# Oryctolagus cuniculus PSMB3, Proteasome subunit beta

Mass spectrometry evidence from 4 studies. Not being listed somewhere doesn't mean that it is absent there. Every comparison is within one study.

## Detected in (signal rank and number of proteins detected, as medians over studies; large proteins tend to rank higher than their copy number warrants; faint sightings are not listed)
  seminal plasma — #170 of 460 (1 study)
  liver (Oryctolagus cuniculus with Rabbit haemorrhagic disease virus) — #480 of 1200 (1 study)
  liver — #590 of 1100 (1 study)
  heart left ventricle — #1300 of 4300 (1 study)

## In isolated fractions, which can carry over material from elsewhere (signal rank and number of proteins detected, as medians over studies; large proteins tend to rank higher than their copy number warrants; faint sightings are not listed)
  brain, extracellular vesicles — #220 of 1600 (1 study)